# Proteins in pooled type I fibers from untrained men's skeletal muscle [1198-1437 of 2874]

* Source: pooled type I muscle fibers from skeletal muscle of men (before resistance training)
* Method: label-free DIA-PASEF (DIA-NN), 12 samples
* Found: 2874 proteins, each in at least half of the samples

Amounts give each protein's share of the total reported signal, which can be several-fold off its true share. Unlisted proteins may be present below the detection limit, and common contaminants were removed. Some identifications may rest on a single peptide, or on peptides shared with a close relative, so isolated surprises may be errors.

* PMPCA – Mitochondrial-processing peptidase subunit alpha: 65 ppm
* MT-ND1 – NADH-ubiquinone oxidoreductase chain 1: 64 ppm
* H1-2 – Histone H1.2: 64 ppm
* RDX – Radixin: 64 ppm
* DDX17 – Probable ATP-dependent RNA helicase DDX17: 64 ppm
* PGD – 6-phosphogluconate dehydrogenase, decarboxylating: 64 ppm
* USO1 – General vesicular transport factor p115: 64 ppm
* COPS8 – COP9 signalosome complex subunit 8: 64 ppm
* PSMB7 – Proteasome subunit beta type-7: 64 ppm
* LYPLA2 – Acyl-protein thioesterase 2: 64 ppm
* PSMD14 – 26S proteasome non-ATPase regulatory subunit 14: 64 ppm
* SERPING1 – Plasma protease C1 inhibitor: 64 ppm
* PSMD6 – 26S proteasome non-ATPase regulatory subunit 6: 64 ppm
* TMEM205 – Transmembrane protein 205: 63 ppm
* MYL4 – Myosin light chain 4: 63 ppm
* PRR33 – Proline-rich protein 33: 63 ppm
* DHTKD1 – 2-oxoadipate dehydrogenase complex component E1: 63 ppm
* ATAD3A – ATPase family AAA domain-containing protein 3A: 63 ppm
* GCLM – Glutamate--cysteine ligase regulatory subunit: 63 ppm
* EIF4G1 – Eukaryotic translation initiation factor 4 gamma 1: 63 ppm
* HIKESHI – Protein Hikeshi: 63 ppm
* PUDP – Pseudouridine-5'-phosphatase: 62 ppm
* TNNC2 – Troponin C, skeletal muscle: 62 ppm
* HEXB – Beta-hexosaminidase subunit beta: 62 ppm
* F2 – Prothrombin: 62 ppm
* COA3 – Cytochrome c oxidase assembly factor 3 homolog, mitochondrial: 62 ppm
* TMED9 – Transmembrane emp24 domain-containing protein 9: 62 ppm
* PNPT1 – Polyribonucleotide nucleotidyltransferase 1, mitochondrial: 62 ppm
* SARS2 – Serine--tRNA ligase, mitochondrial: 62 ppm
* RPL21 – Large ribosomal subunit protein eL21: 62 ppm
* TSFM – Elongation factor Ts, mitochondrial: 62 ppm
* RRAS2 – Ras-related protein R-Ras2: 62 ppm
* MYO1C – Unconventional myosin-Ic: 61 ppm
* PYURF – Protein preY, mitochondrial: 61 ppm
* ACAD8 – Isobutyryl-CoA dehydrogenase, mitochondrial: 61 ppm
* ADI1 – Acireductone dioxygenase: 61 ppm
* EIF4H – Eukaryotic translation initiation factor 4H: 61 ppm
* BCKDHA – 2-oxoisovalerate dehydrogenase subunit alpha, mitochondrial: 61 ppm
* EPB41 – Protein 4.1: 61 ppm
* GCDH – Glutaryl-CoA dehydrogenase, mitochondrial: 61 ppm
* CMPK1 – UMP-CMP kinase: 61 ppm
* KTI12 – Protein KTI12 homolog: 61 ppm
* PLN – Phospholamban: 61 ppm
* SPPL2A – Signal peptide peptidase-like 2A: 61 ppm
* NXN – Nucleoredoxin: 61 ppm
* PTRHD1 – Putative peptidyl-tRNA hydrolase PTRHD1: 61 ppm
* TAGLN – Transgelin: 60 ppm
* TGM2 – Protein-glutamine gamma-glutamyltransferase 2: 60 ppm
* SEC31A – Protein transport protein Sec31A: 60 ppm
* HNRNPA0 – Heterogeneous nuclear ribonucleoprotein A0: 60 ppm
* NEDD8 – Ubiquitin-like protein NEDD8: 60 ppm
* COA1 – Cytochrome c oxidase assembly factor 1 homolog: 60 ppm
* PABPC4 – Polyadenylate-binding protein 4: 60 ppm
* FAH – Fumarylacetoacetase: 60 ppm
* FUNDC2 – FUN14 domain-containing protein 2: 60 ppm
* VPS13C – Intermembrane lipid transfer protein VPS13C: 60 ppm
* PAFAH1B3 – Platelet-activating factor acetylhydrolase IB subunit alpha1: 60 ppm
* CUL1 – Cullin-1: 60 ppm
* FLII – Protein flightless-1 homolog: 60 ppm
* FN1 – Fibronectin: 60 ppm
* RPS11 – Small ribosomal subunit protein uS17: 60 ppm
* FBLN5 – Fibulin-5: 59 ppm
* NDUFAF6 – NADH dehydrogenase (ubiquinone) complex I, assembly factor 6: 59 ppm
* BCKDK – Branched-chain alpha-ketoacid dehydrogenase kinase: 59 ppm
* C4A – Complement C4-A: 59 ppm
* PFDN2 – Prefoldin subunit 2: 59 ppm
* LRRC47 – Leucine-rich repeat-containing protein 47: 59 ppm
* H6PD – GDH/6PGL endoplasmic bifunctional protein: 59 ppm
* ITIH4 – Inter-alpha-trypsin inhibitor heavy chain H4: 59 ppm
* PSMD12 – 26S proteasome non-ATPase regulatory subunit 12: 59 ppm
* DNPH1 – 5-hydroxymethyl-dUMP N-hydrolase: 59 ppm
* SPEG – Striated muscle preferentially expressed protein kinase: 59 ppm
* PHYKPL – 5-phosphohydroxy-L-lysine phospho-lyase: 58 ppm
* RPL7 – Large ribosomal subunit protein uL30: 58 ppm
* CP – Ceruloplasmin: 58 ppm
* CPNE1 – Copine-1: 58 ppm, seen in 11 of 12
* PURB – Transcriptional regulator protein Pur-beta: 58 ppm
* PLIN5 – Perilipin-5: 58 ppm
* GLOD4 – Glyoxalase domain-containing protein 4: 58 ppm
* VPS4A – Vacuolar protein sorting-associated protein 4A: 58 ppm
* TPD52L2 – Tumor protein D54: 58 ppm
* PEA15 – Astrocytic phosphoprotein PEA-15: 58 ppm
* WDR43 – WD repeat-containing protein 43: 58 ppm, seen in 11 of 12
* GSR – Glutathione reductase, mitochondrial: 58 ppm
* CAPZA1 – F-actin-capping protein subunit alpha-1: 58 ppm
* CHCHD10 – Coiled-coil-helix-coiled-coil-helix domain-containing protein 10, mitochondrial: 58 ppm, seen in 11 of 12
* ITGA7 – Integrin alpha-7: 57 ppm
* NUDT9 – ADP-ribose pyrophosphatase, mitochondrial: 57 ppm
* SLC25A20 – Mitochondrial carnitine/acylcarnitine carrier protein: 57 ppm
* HNRNPL – Heterogeneous nuclear ribonucleoprotein L: 57 ppm
* FXN – Frataxin, mitochondrial: 57 ppm
* PPP1R12B – Protein phosphatase 1 regulatory subunit 12B: 57 ppm
* RFC4 – Replication factor C subunit 4: 57 ppm
* RPL22 – Large ribosomal subunit protein eL22: 57 ppm
* RPS6 – Small ribosomal subunit protein eS6: 57 ppm
* PSMD3 – 26S proteasome non-ATPase regulatory subunit 3: 57 ppm
* CMC2 – COX assembly mitochondrial protein 2 homolog: 57 ppm
* NME1 – Nucleoside diphosphate kinase A: 57 ppm
* MIX23 – Protein MIX23: 57 ppm
* TSNAX – Translin-associated protein X: 56 ppm
* GDI1 – Rab GDP dissociation inhibitor alpha: 56 ppm
* SRP54 – Signal recognition particle subunit SRP54: 56 ppm, seen in 7 of 12
* PSMC5 – 26S proteasome regulatory subunit 8: 56 ppm
* TACC2 – Transforming acidic coiled-coil-containing protein 2: 56 ppm
* ARPC3 – Actin-related protein 2/3 complex subunit 3: 56 ppm
* MAN2C1 – Alpha-mannosidase 2C1: 56 ppm
* SERPINA4 – Kallistatin: 56 ppm
* ARHGAP17 – Rho GTPase-activating protein 17: 56 ppm
* PPP1R3A – Protein phosphatase 1 regulatory subunit 3A: 55 ppm
* HYI – Putative hydroxypyruvate isomerase: 55 ppm, seen in 10 of 12
* PPP2R5D – Serine/threonine-protein phosphatase 2A 56 kDa regulatory subunit delta isoform: 55 ppm
* EPRS1 – Bifunctional glutamate/proline--tRNA ligase: 55 ppm
* TPM4 – Tropomyosin alpha-4 chain: 55 ppm
* ACAA1 – 3-ketoacyl-CoA thiolase, peroxisomal: 55 ppm
* CHCHD7 – Coiled-coil-helix-coiled-coil-helix domain-containing protein 7: 55 ppm
* GNAS – Guanine nucleotide-binding protein G(s) subunit alpha isoforms short: 55 ppm
* NUDT19 – Acyl-coenzyme A diphosphatase NUDT19: 55 ppm
* UBE3A – Ubiquitin-protein ligase E3A: 55 ppm
* BOLA2 – BolA-like protein 2: 55 ppm
* HSD17B8 – (3R)-3-hydroxyacyl-CoA dehydrogenase: 54 ppm
* BPGM – Bisphosphoglycerate mutase: 54 ppm
* HDDC2 – 5'-deoxynucleotidase HDDC2: 54 ppm
* GDPD1 – Lysophospholipase D GDPD1: 54 ppm, seen in 9 of 12
* RPL7A – Large ribosomal subunit protein eL8: 54 ppm
* USP47 – Ubiquitin carboxyl-terminal hydrolase 47: 54 ppm
* APOD – Apolipoprotein D: 54 ppm, seen in 11 of 12
* ARHGAP1 – Rho GTPase-activating protein 1: 54 ppm
* PRCP – Lysosomal Pro-X carboxypeptidase: 54 ppm, seen in 8 of 12
* MCCC1 – Methylcrotonoyl-CoA carboxylase subunit alpha, mitochondrial: 54 ppm
* GRSF1 – G-rich sequence factor 1: 54 ppm
* NHLRC2 – NHL repeat-containing protein 2: 54 ppm
* BAX – Apoptosis regulator BAX: 53 ppm
* ADPRS – ADP-ribosylhydrolase ARH3: 53 ppm
* TJP1 – Tight junction protein 1: 53 ppm
* DYNLRB1 – Dynein light chain roadblock-type 1: 53 ppm
* ABRAXAS2 – BRISC complex subunit Abraxas 2: 53 ppm
* CA4 – Carbonic anhydrase 4: 53 ppm
* SBDS – Ribosome maturation protein SBDS: 53 ppm
* EHD1 – EH domain-containing protein 1: 53 ppm
* ANP32E – Acidic leucine-rich nuclear phosphoprotein 32 family member E: 53 ppm
* GSPT1 – Eukaryotic peptide chain release factor GTP-binding subunit ERF3A: 53 ppm
* RPS4X – Small ribosomal subunit protein eS4, X isoform: 53 ppm
* ARIH2 – E3 ubiquitin-protein ligase ARIH2: 53 ppm
* TMX3 – Protein disulfide-isomerase TMX3: 53 ppm
* PPP1R7 – Protein phosphatase 1 regulatory subunit 7: 53 ppm
* TXNRD2 – Thioredoxin reductase 2, mitochondrial: 53 ppm
* CBR4 – 3-oxoacyl-[acyl-carrier-protein] reductase: 53 ppm
* GMPR – GMP reductase 1: 53 ppm
* ACHE – Acetylcholinesterase: 53 ppm, seen in 11 of 12
* MSI2 – RNA-binding protein Musashi homolog 2: 53 ppm
* LACTB2 – Endoribonuclease LACTB2: 52 ppm
* GMPPB – Mannose-1-phosphate guanylyltransferase catalytic subunit beta: 52 ppm
* PARP1 – Poly [ADP-ribose] polymerase 1: 52 ppm
* CCT4 – T-complex protein 1 subunit delta: 52 ppm
* PBDC1 – Protein PBDC1: 52 ppm
* THEM6 – Protein THEM6: 52 ppm
* STXBP3 – Syntaxin-binding protein 3: 52 ppm
* PPBP – Platelet basic protein: 52 ppm
* POTEJ – POTE ankyrin domain family member J: 52 ppm
* RSU1 – Ras suppressor protein 1: 52 ppm
* DHRS7B – Dehydrogenase/reductase SDR family member 7B: 52 ppm
* SLC27A1 – Long-chain fatty acid transport protein 1: 52 ppm
* CASP3 – Caspase-3: 52 ppm
* TCP1 – T-complex protein 1 subunit alpha: 52 ppm
* SIRT3 – NAD-dependent protein deacetylase sirtuin-3, mitochondrial: 52 ppm
* SYPL2 – Synaptophysin-like protein 2: 52 ppm
* AASDHPPT – L-aminoadipate-semialdehyde dehydrogenase-phosphopantetheinyl transferase: 52 ppm
* LSM2 – U6 snRNA-associated Sm-like protein LSm2: 51 ppm
* RAD23B – UV excision repair protein RAD23 homolog B: 51 ppm
* PFKFB1 – 6-phosphofructo-2-kinase/fructose-2,6-bisphosphatase 1: 51 ppm
* SEC24C – Protein transport protein Sec24C: 51 ppm
* ACSF2 – Medium-chain acyl-CoA ligase ACSF2, mitochondrial: 51 ppm
* SPTBN1 – Spectrin beta chain, non-erythrocytic 1: 51 ppm
* CAND1 – Cullin-associated NEDD8-dissociated protein 1: 51 ppm
* GART – Trifunctional purine biosynthetic protein adenosine-3: 51 ppm
* TRMT10C – tRNA methyltransferase 10 homolog C: 51 ppm
* COMMD3 – COMM domain-containing protein 3: 51 ppm
* STUB1 – E3 ubiquitin-protein ligase CHIP: 51 ppm
* PREB – Guanine nucleotide-exchange factor SEC12: 51 ppm
* TMX1 – Thioredoxin-related transmembrane protein 1: 51 ppm
* VBP1 – Prefoldin subunit 3: 51 ppm
* EIF3H – Eukaryotic translation initiation factor 3 subunit H: 51 ppm
* UBE2I – SUMO-conjugating enzyme UBC9: 51 ppm
* PF4 – Platelet factor 4: 51 ppm
* PSMC1 – 26S proteasome regulatory subunit 4: 51 ppm
* EIF4E – Eukaryotic translation initiation factor 4E: 51 ppm
* RDH13 – Retinol dehydrogenase 13: 51 ppm
* MSRB2 – Methionine-R-sulfoxide reductase B2, mitochondrial: 51 ppm
* ANP32B – Acidic leucine-rich nuclear phosphoprotein 32 family member B: 50 ppm
* TGFBI – Transforming growth factor-beta-induced protein ig-h3: 50 ppm
* HAX1 – HCLS1-associated protein X-1: 50 ppm, seen in 11 of 12
* TXNDC5 – Thioredoxin domain-containing protein 5: 50 ppm
* SSR1 – Translocon-associated protein subunit alpha: 50 ppm
* TMEM70 – Transmembrane protein 70, mitochondrial: 50 ppm, seen in 10 of 12
* TBCB – Tubulin-folding cofactor B: 50 ppm
* C11orf68 – UPF0696 protein C11orf68: 49 ppm
* CLIP1 – CAP-Gly domain-containing linker protein 1: 49 ppm
* CAVIN4 – Caveolae-associated protein 4: 49 ppm
* MRPS28 – Small ribosomal subunit protein bS1m: 49 ppm
* MYO18A – Unconventional myosin-XVIIIa: 49 ppm
* CLUH – Clustered mitochondria protein homolog: 49 ppm
* PSMD1 – 26S proteasome non-ATPase regulatory subunit 1: 49 ppm
* RPIA – Ribose-5-phosphate isomerase: 49 ppm
* HLA-A – HLA class I histocompatibility antigen, A alpha chain: 49 ppm
* RRAS – Ras-related protein R-Ras: 49 ppm
* DNAJA4 – DnaJ homolog subfamily A member 4: 49 ppm
* UQCC3 – Ubiquinol-cytochrome-c reductase complex assembly factor 3: 49 ppm
* MOB4 – MOB-like protein phocein: 49 ppm
* ABHD11 – sn-1-specific diacylglycerol lipase ABHD11: 49 ppm
* STIM1 – Stromal interaction molecule 1: 49 ppm
* CLNS1A – Methylosome subunit pICln: 49 ppm
* PALMD – Palmdelphin: 49 ppm
* PITHD1 – PITH domain-containing protein 1: 49 ppm, seen in 11 of 12
* BRCC3 – Lys-63-specific deubiquitinase BRCC36: 49 ppm
* CYRIB – CYFIP-related Rac1 interactor B: 48 ppm
* TIMM9 – Mitochondrial import inner membrane translocase subunit Tim9: 48 ppm
* BAG6 – Large proline-rich protein BAG6: 48 ppm
* SVIL – Supervillin: 48 ppm
* SNX3 – Sorting nexin-3: 48 ppm
* TXNDC12 – Thioredoxin domain-containing protein 12: 48 ppm
* MME – Neprilysin: 48 ppm
* SRSF7 – Serine/arginine-rich splicing factor 7: 48 ppm
* OVCA2 – Esterase OVCA2: 48 ppm
* MOCS2 – Molybdopterin synthase catalytic subunit: 48 ppm
* DCTN4 – Dynactin subunit 4: 48 ppm
* MACF1 – Microtubule-actin cross-linking factor 1, isoforms 1/2/3/4/5: 48 ppm
* ARPC2 – Actin-related protein 2/3 complex subunit 2: 48 ppm
* ADH1B – All-trans-retinol dehydrogenase [NAD(+)] ADH1B: 48 ppm
* NLN – Neurolysin, mitochondrial: 48 ppm
* DNAJA3 – DnaJ homolog subfamily A member 3, mitochondrial: 48 ppm
* PA2G4 – Proliferation-associated protein 2G4: 47 ppm
* DHRS11 – Dehydrogenase/reductase SDR family member 11: 47 ppm
* MRPS17 – Small ribosomal subunit protein uS17m: 47 ppm
* FARSA – Phenylalanine--tRNA ligase alpha subunit: 47 ppm
* PFDN1 – Prefoldin subunit 1: 47 ppm
* QNG1 – Queuosine 5'-phosphate N-glycosylase/hydrolase: 47 ppm, seen in 8 of 12
* ART3 – Ecto-ADP-ribosyltransferase 3: 47 ppm
* IDE – Insulin-degrading enzyme: 47 ppm
* HACD1 – Very-long-chain (3R)-3-hydroxyacyl-CoA dehydratase 1: 47 ppm
* INTU – Protein inturned: 47 ppm, seen in 11 of 12